Title: Frontal cortex proteins in 40-week-old spontaneously hypertensive rats compared with Wistar Kyoto rats

The spontaneously hypertensive rat (SHR) is an inbred strain that develops high blood pressure with age. It is usually compared with the normotensive Wistar Kyoto (WKY) strain, from which it was derived. Frontal cortex from 40-week-old animals of each strain was homogenised, and the soluble extract was analysed by label-free proteomics. The aim was to look for brain changes that chronic hypertension might share with Alzheimer's disease.

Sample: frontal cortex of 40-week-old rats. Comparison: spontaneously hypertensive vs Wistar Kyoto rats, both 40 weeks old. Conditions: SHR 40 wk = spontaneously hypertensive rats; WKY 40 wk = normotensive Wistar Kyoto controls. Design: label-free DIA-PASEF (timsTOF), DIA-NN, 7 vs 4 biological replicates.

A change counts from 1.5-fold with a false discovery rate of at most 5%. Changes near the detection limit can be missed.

Of 4819 proteins tested, 29 were higher and 17 lower in “SHR 40 wk” than in “WKY 40 wk”.

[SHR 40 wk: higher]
  Gstt3 – glutathione transferase	4.3×
  Man2c1 – Alpha-mannosidase 2C1	3.3×
  Adpgk – ADP-dependent glucokinase	3.2×
  Flot2 – Flotillin-2	2.8×
  Tmlhe – Trimethyllysine dioxygenase, mitochondrial	2.7×
  Flot1 – Flotillin-1	2.7×
  Dnajc28 – DnaJ heat shock protein family (Hsp40) member C28	2.6×
  Gpr37l1 – G-protein coupled receptor 37-like 1	2.5×
  Slc22a23 – Solute carrier family 22 member 23	2.4×
  Cryab – Alpha-crystallin B chain	2.4×
  Nme1 – Nucleoside diphosphate kinase A	2.2×
  Ptpn3 – Isoform of F1LQQ5, Tyrosine-protein phosphatase non-receptor type	2×
  Rbm8a – RNA-binding protein 8A	1.9×
  Lgi2 – Leucine-rich repeat LGI family, member 2	1.9×
  Mt-atp8 – ATP synthase F(0) complex subunit 8	1.8×
  Adhfe1 – Hydroxyacid-oxoacid transhydrogenase, mitochondrial	1.7×
  Ksr1 – non-specific serine/threonine protein kinase	1.7×
  Hlcs – Holocarboxylase synthetase	1.7×
  Cend1 – Cell cycle exit and neuronal differentiation protein 1	1.7×
  Ctsf – Isoform of Q499S6, Cathepsin F	1.7×
  Ndufv3 – Isoform of Q6PCU8, NADH dehydrogenase [ubiquinone] flavoprotein 3, mitochondrial	1.7×
  Cbs – Cystathionine beta-synthase	1.6×
  Kdm1a – Lysine-specific histone demethylase	1.6×
  Nefl – Neurofilament light polypeptide	1.6×
  Trappc14 – Trafficking protein particle complex subunit 14	1.5×
  Mettl7a – Methyltransferase like 7A	1.5×
  Aldh1a1 – Aldehyde dehydrogenase 1A1	1.5×
  Mms19 – Isoform of M0R6T4, MMS19 nucleotide excision repair protein	1.5×

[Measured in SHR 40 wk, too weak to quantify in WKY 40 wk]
  Ephx2 – Bifunctional epoxide hydrolase 2	7/7 replicates

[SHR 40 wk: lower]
  Lss – Lanosterol synthase	2.7×
  Nol3 – Nucleolar protein 3	2.3×
  Mrpl14 – Large ribosomal subunit protein uL14m	2.1×
  Tapbp – TAP binding protein	2×
  Mvd – Diphosphomevalonate decarboxylase	2×
  Rdh13 – Retinol dehydrogenase 13	1.8×
  Naprt – Nicotinate phosphoribosyltransferase	1.8×
  Kyat1 – Kynurenine--oxoglutarate transaminase 1	1.8×
  Hspb1 – Heat shock protein beta-1	1.7×
  Hspa1a/Hspa1b – Heat shock 70 kDa protein 1A	1.6×
  Ttc3 – E3 ubiquitin-protein ligase TTC3	1.6×
  Endod1 – Endonuclease domain containing 1	1.6×
  Abhd10 – Palmitoyl-protein thioesterase ABHD10, mitochondrial	1.6×
  Ralbp1 – RalA-binding protein 1	1.6×

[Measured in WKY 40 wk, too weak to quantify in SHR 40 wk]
  Serpina3l – Serine protease inhibitor A3L	4/4 replicates
  Endog – Endonuclease	4/4 replicates
  Lrsam1 – Leucine rich repeat and sterile alpha motif containing 1	4/4 replicates

Flotillin-1 and flotillin-2, lipid-raft proteins often used as extracellular vesicle markers, rise together in the SHR cortex, while the cholesterol-synthesis enzymes lanosterol synthase and diphosphomevalonate decarboxylase are lower. SHR and WKY are separate inbred strains, so some differences, such as soluble epoxide hydrolase (Ephx2) being detected only in SHR, may reflect genetic variants between the strains rather than blood pressure itself.